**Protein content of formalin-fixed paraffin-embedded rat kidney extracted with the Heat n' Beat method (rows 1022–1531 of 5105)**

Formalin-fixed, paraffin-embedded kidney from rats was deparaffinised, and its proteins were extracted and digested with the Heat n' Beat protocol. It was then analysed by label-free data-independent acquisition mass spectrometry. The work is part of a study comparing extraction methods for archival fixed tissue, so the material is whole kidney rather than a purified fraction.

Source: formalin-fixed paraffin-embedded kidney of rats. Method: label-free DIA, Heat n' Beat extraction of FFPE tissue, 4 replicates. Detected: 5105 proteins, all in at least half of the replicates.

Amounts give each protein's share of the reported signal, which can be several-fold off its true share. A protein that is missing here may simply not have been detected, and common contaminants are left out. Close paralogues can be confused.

- Fmo4  110 ppm
- Ppp1ca  110 ppm
- Qars1  110 ppm
- Lcp1  110 ppm
- Dnaja3  110 ppm
- Pacsin2  110 ppm
- Me1  110 ppm
- Gsto2  110 ppm
- Coro1b  110 ppm
- Abcg2  110 ppm
- Vwa5a  110 ppm
- Cnpy2  110 ppm
- Acsm3  110 ppm
- Farsb  110 ppm
- Mrpl12  110 ppm
- Sumo2  110 ppm
- Agrn  110 ppm
- Nherf2  110 ppm
- Ndufs7  110 ppm
- Pmm2  110 ppm
- Atp6v1d  110 ppm
- Atp6v1h  110 ppm
- Vta1  110 ppm
- Slc25a11  110 ppm
- Znrf2  110 ppm
- Pabpc1  110 ppm
- Mapk1  100 ppm
- Capns1  100 ppm
- Cpt2  100 ppm
- S100a11  100 ppm
- Serpina3l  100 ppm
- Mt2  100 ppm
- Psmd8  100 ppm
- Ndufs8  100 ppm
- Misp3  100 ppm
- Glrx3  100 ppm
- Flnc  100 ppm
- Myl3  100 ppm
- Lrrc59  100 ppm
- Gpd1l  100 ppm
- Iyd  100 ppm
- Psmc3  100 ppm
- Arpc1a  100 ppm
- Q642A4 UPF0598 protein C8orf82 homolog  100 ppm
- Pgrmc2  100 ppm
- Rbmxl2  100 ppm
- Dnali1  100 ppm
- Tex264  100 ppm
- Btf3l4  100 ppm
- Sgta  100 ppm
- Picalm  100 ppm
- Umod  100 ppm
- Oscp1  100 ppm
- Sec13  100 ppm
- Gstm1  100 ppm
- Rap1a  99 ppm
- Atp6v1f  99 ppm
- Napa  99 ppm
- Napsa  99 ppm
- Prkar1a  99 ppm
- Mylk  99 ppm
- Pgm2  99 ppm
- Sugct  99 ppm
- Adss  99 ppm
- Obp3  99 ppm
- Rras  98 ppm
- Shpk  98 ppm
- Get3  98 ppm
- Cluh  98 ppm
- Cuta  98 ppm
- Dhfr  98 ppm
- Eif4a2  98 ppm
- Septin2  97 ppm
- Rpl37a  97 ppm
- Ctnnd1  97 ppm
- Mpc1  97 ppm
- Cobll1  97 ppm
- Mthfs  97 ppm
- Ehd4  97 ppm
- B0BNC9 Quinone oxidoreductase-like protein 2  97 ppm
- Upf1  96 ppm
- Fasn  96 ppm
- Psmd1  96 ppm
- Inmt  96 ppm
- Sars1  96 ppm
- Snx3  96 ppm
- Acsf3  96 ppm
- Mecr  95 ppm
- Vill  95 ppm
- Bcam  95 ppm
- Ruvbl2  95 ppm
- Serpinh1  95 ppm
- Lum  95 ppm
- Prkar2a  95 ppm
- Erlin2  95 ppm
- Psmd14  95 ppm
- Eif1  94 ppm
- Arpc5l  94 ppm
- Snx12  94 ppm
- Uap1l1  94 ppm
- Rrbp1  94 ppm
- Ephx1  94 ppm
- U2af2  94 ppm
- Hars1  94 ppm
- Cyp2c23  94 ppm
- Itga6  94 ppm
- Galk2  93 ppm
- Agt  93 ppm
- Farsa  93 ppm
- Slc15a2  93 ppm
- Ctnnb1  93 ppm
- Eif3b  93 ppm
- Csrp2  93 ppm
- Itga1  93 ppm
- Hyi  92 ppm
- Dbnl  92 ppm
- Arhgap1  92 ppm
- Psmd12  92 ppm
- Rnpep  92 ppm
- Rars1  92 ppm
- Serpina3k  92 ppm
- Apeh  92 ppm
- Dnm2  92 ppm
- Hspa12a  92 ppm
- Hsdl2  92 ppm
- Slc34a1  91 ppm
- Mcee  91 ppm
- Pgpep1  91 ppm
- Cald1  91 ppm
- Plec  91 ppm
- Mug6  91 ppm
- Ndufb3  91 ppm
- Crip2  91 ppm
- Khdrbs1  91 ppm
- Stard10  90 ppm
- Cd59  90 ppm
- Clybl  89 ppm
- Tmed9  89 ppm
- Capn1  89 ppm
- Rbm3  89 ppm
- Gfus  89 ppm
- Fuca1  89 ppm
- Hdgf  89 ppm
- Tmem256  89 ppm
- Naxe  89 ppm
- P01836 Ig kappa chain C region, A allele  88 ppm
- Ola1  88 ppm
- Mlycd  88 ppm
- Arcn1  88 ppm
- Gna11  88 ppm
- Psmd2  88 ppm
- Nudc  88 ppm
- Tars1  88 ppm
- Gstt2  88 ppm
- Dag1  88 ppm
- Caprin1  87 ppm
- Eif3i  87 ppm
- Itpa  87 ppm
- Gnpda1  87 ppm
- Mesd  87 ppm
- Abhd11  87 ppm
- Sdc4  86 ppm
- Fxr1  86 ppm
- Gpx4  86 ppm
- Mapk3  86 ppm
- Mars1  86 ppm
- Mri1  86 ppm
- Tra2b  86 ppm
- Sf3b3  86 ppm
- Fbl  86 ppm
- Rdh16  86 ppm
- Pfn2  85 ppm
- Sh3bgrl3  85 ppm
- Ranbp1  85 ppm
- Eif3d  85 ppm
- Ppcs  85 ppm
- U2af1  85 ppm
- Pdcd10  85 ppm
- Hsd11b2  85 ppm
- Lamp2  85 ppm
- Trappc3  85 ppm
- Ube2m  85 ppm
- Cops3  84 ppm
- Gmps  84 ppm
- Bpnt1  84 ppm
- D2hgdh  84 ppm
- Eps8l2  84 ppm
- Ddah2  84 ppm
- Acy1b  83 ppm
- Serpinf1  83 ppm
- Aldoc  83 ppm
- Pygb  83 ppm
- Hspa1l  83 ppm
- Syncrip  83 ppm
- Cavin1  83 ppm
- Txnrd2  82 ppm
- Vps29  82 ppm
- Psma8  82 ppm
- Mt-atp8  82 ppm
- Septin11  82 ppm
- Hrasl1  82 ppm
- Hnrnpa0  82 ppm
- Dnm3  82 ppm
- RT1-Aw2  82 ppm
- Lama1  82 ppm
- Ada  82 ppm
- Srsf10  81 ppm
- Sf3b2  81 ppm
- Vtn  81 ppm
- Neb  81 ppm
- Kras  81 ppm
- Cpne3  81 ppm
- Ahcyl2  81 ppm
- Coq9  80 ppm
- Tagln  80 ppm
- Snrpd2  80 ppm
- Acot13  80 ppm
- H2ax  80 ppm
- Apoo  80 ppm
- Gmppb  80 ppm
- Afg3l2  80 ppm
- Wars1  80 ppm
- Clpp  80 ppm
- Nsfl1c  80 ppm
- Nat8b  80 ppm
- Ckap4  80 ppm
- Mup4l1  80 ppm
- Tmod3  79 ppm
- Calml4  79 ppm
- Pdhx  79 ppm
- Ttc38  79 ppm
- Adhfe1  79 ppm
- Aimp1  79 ppm
- Vwa8  79 ppm
- G6pdx  79 ppm
- Hnrnph3  79 ppm
- Sephs2  78 ppm
- Bcap31  78 ppm
- Gnaq  78 ppm
- Rbm14  78 ppm
- Macroh2a2  78 ppm
- Coro1c  78 ppm
- H4f3  78 ppm
- Obscn  78 ppm
- Gspt1  78 ppm
- Isoc2a  78 ppm
- Pafah1b1  78 ppm
- Matr3  78 ppm
- Hspb1  78 ppm
- Snx6  78 ppm
- Hacl1  77 ppm
- Ppid  77 ppm
- Psmd9  77 ppm
- Eif3c  77 ppm
- Alyref  77 ppm
- Sptbn4  77 ppm
- Acad10  77 ppm
- Kars1  77 ppm
- Rcc1  77 ppm
- Crp  77 ppm
- Mtpn  76 ppm
- Galk1  76 ppm
- Ube2l3  76 ppm
- Rab6b  76 ppm
- Iars1  76 ppm
- Lpp  76 ppm
- Tpp1  76 ppm
- Cnbp  76 ppm
- Mtrex  76 ppm
- Amn  76 ppm
- Msrb2  76 ppm
- Nars1  76 ppm
- Pfdn2  75 ppm
- Kif5b  75 ppm
- Gda  75 ppm
- Ndufa8  75 ppm
- P16391 RT1 class I histocompatibility antigen, AA alpha chain  75 ppm
- Cope  75 ppm
- Flot1  75 ppm
- Rbm39  75 ppm
- Myh14  75 ppm
- Kxd1  75 ppm
- Trim28  75 ppm
- Fdx1  75 ppm
- Iqgap2  75 ppm
- Gnai1  75 ppm
- Dnaja2  75 ppm
- Ewsr1  75 ppm
- Acot8  75 ppm
- Plg  75 ppm
- Cbr1  75 ppm
- Ces1dl1  75 ppm
- Timm9  75 ppm
- Emc8  74 ppm
- Psmc4  74 ppm
- Mrpl38  74 ppm
- Tubb6  74 ppm
- Ppa1  74 ppm
- Ncln  74 ppm
- Fkbp3  74 ppm
- Psmb3  74 ppm
- Cops8  74 ppm
- Myo1f  74 ppm
- Asph  74 ppm
- Apoa2  74 ppm
- Kctd12  74 ppm
- Timm10  74 ppm
- Fbln5  74 ppm
- Gstk1  73 ppm
- Purb  73 ppm
- Ahsa1  73 ppm
- Poldip2  73 ppm
- Fkbp4  73 ppm
- Pck2  73 ppm
- Ush1c  73 ppm
- Fam136a  73 ppm
- Aldh3a2  73 ppm
- Cdhr2  73 ppm
- Nomo1  73 ppm
- Dhx15  73 ppm
- Eif4h  73 ppm
- Pef1  73 ppm
- Cfl2  73 ppm
- Gbe1  72 ppm
- ENSRNOG00000065518  72 ppm
- ENSRNOG00000068816  72 ppm
- Ddx17  72 ppm
- Adi1  72 ppm
- Crk  72 ppm
- H1-4  72 ppm
- Psmd4  72 ppm
- Skp1  72 ppm
- Anxa7  71 ppm
- Vapb  71 ppm
- Amdhd2  71 ppm
- L2hgdh  71 ppm
- Calu  71 ppm
- Dazap1  71 ppm
- Apex1  71 ppm
- Pabpn1  71 ppm
- Otub1  71 ppm
- Ruvbl1  71 ppm
- Qng1  71 ppm
- Abcb8  71 ppm
- Cdc37  71 ppm
- Fam120a  71 ppm
- Timm13  70 ppm
- Tpt1  70 ppm
- Arfgap2  70 ppm
- Npepl1  70 ppm
- Pfkl  70 ppm
- Arsb  70 ppm
- Ak1  70 ppm
- ENSRNOG00000066942  70 ppm
- Itga3  70 ppm
- Bhmt  70 ppm
- Acot9  70 ppm
- Mapre1  70 ppm
- Pmpca  69 ppm
- Epb41  69 ppm
- Psmd5  69 ppm
- Zbtb8os  69 ppm
- Q6LED0 Histone H3.1  69 ppm
- Cpsf6  69 ppm
- Ttn  69 ppm
- Mrpl58  69 ppm
- Vars1  68 ppm
- Myo1d  68 ppm
- Dnajb11  68 ppm
- Dnm1l  68 ppm
- Mrps33  68 ppm
- Arl8b  68 ppm
- Gamt  68 ppm
- Nme3  68 ppm
- Cdh1  68 ppm
- Hnmt  68 ppm
- Stx12  68 ppm
- Fkbp5  68 ppm
- Rpl36a  67 ppm
- Sec23a  67 ppm
- Mapt  67 ppm
- Coro7  67 ppm
- Tmed7  67 ppm
- Prmt1  67 ppm
- Cyb5r3  67 ppm
- Cops4  67 ppm
- Mrps23  67 ppm
- Mtx2  67 ppm
- Eno2  67 ppm
- Macrod1  67 ppm
- Sbds  67 ppm
- Ndufb1  67 ppm
- Pfkm  67 ppm
- Carhsp1  67 ppm
- Rps27  66 ppm
- Slc4a1  66 ppm
- Sec24c  66 ppm
- Itih3  66 ppm
- Rcc2  66 ppm
- Atp5mg  66 ppm
- Mrpl45  66 ppm
- Eif3k  66 ppm
- Mrpl4  66 ppm
- Pdcd6  66 ppm
- Igfbp7  66 ppm
- Bles03  66 ppm
- Dynll1  66 ppm
- Mat2b  65 ppm
- Aip  65 ppm
- Sp100  65 ppm
- Cesl1  65 ppm
- Ube2k  65 ppm
- Coq3  65 ppm
- Bsnd  65 ppm
- Ttc36  65 ppm
- Serbp1  65 ppm
- Cyth2  65 ppm
- Mrps26  65 ppm
- AC110981.1  65 ppm
- Hsd11b1  65 ppm
- Srrm2  65 ppm
- Slc25a20  65 ppm
- Rab8a  65 ppm
- Nudt21  65 ppm
- Cox7a2l  64 ppm
- Strap  64 ppm
- Prxl2b  64 ppm
- Lamp1  64 ppm
- Crat  64 ppm
- Rsu1  64 ppm
- Mydgf  64 ppm
- Nubp2  64 ppm
- Isca2  64 ppm
- Hdac1  64 ppm
- Rab6a  64 ppm
- Acsm2  64 ppm
- Acyp1  64 ppm
- Cndp1  64 ppm
- Gchfr  64 ppm
- Lactb  64 ppm
- Pcyox1  64 ppm
- Cbx3  63 ppm
- Arpc1b  63 ppm
- Mavs  63 ppm
- Psmb10  63 ppm
- Dlg1  63 ppm
- Uggt1  63 ppm
- Csnk2b  63 ppm
- Snrpf  63 ppm
- Ctsc  63 ppm
- Eif3j  63 ppm
- Gng12  63 ppm
- Acad11  63 ppm
- Dhx30  63 ppm
- Vps26b  63 ppm
- Dguok  63 ppm
- Gphn  63 ppm
- Nme4  62 ppm
- Copg1  62 ppm
- Prkaca  62 ppm
- Gna13  62 ppm
- Eml2  62 ppm
- Hmgb2l2  62 ppm
- Mrpl24  62 ppm
- Eif3f  62 ppm
- Lin7a  62 ppm
- Tinagl1  62 ppm
- Capn2  62 ppm
- Pitpna  62 ppm
- Nampt  61 ppm
- Cdh2  61 ppm
- Gla  61 ppm
- Ddo  61 ppm
- Zyx  61 ppm
- Akr1b8  61 ppm
- Ca14  61 ppm
- Txnl1  61 ppm
- Klhdc7a  61 ppm
- Tpm2  61 ppm
- Psmb9  61 ppm
- Sarnp  61 ppm
- Ank2  61 ppm
- Fuom  61 ppm
- Map2k2  61 ppm
- Capza1  61 ppm
- Snrpd1  60 ppm
- Erh  60 ppm
- Btd  60 ppm
- Ralb  60 ppm
- Phyhd1  60 ppm
- Prpf19  60 ppm
- Eif4g1  60 ppm
- Cct6b  60 ppm
- Hsp90aa1-ps16  60 ppm
- Adprs  60 ppm
- M6pr  60 ppm
- Macf1  60 ppm
- Nudt5  60 ppm
- Ndufs6  60 ppm
- Folh1  60 ppm
- Pgp  60 ppm
- Aarsd1  59 ppm
- Slc22a2  59 ppm
- Coasy  59 ppm
- Scamp3  59 ppm
- Mogs  59 ppm
- Abcd3  59 ppm
- ENSRNOG00000068086  59 ppm
- Rbm47  59 ppm
- Tcea1  59 ppm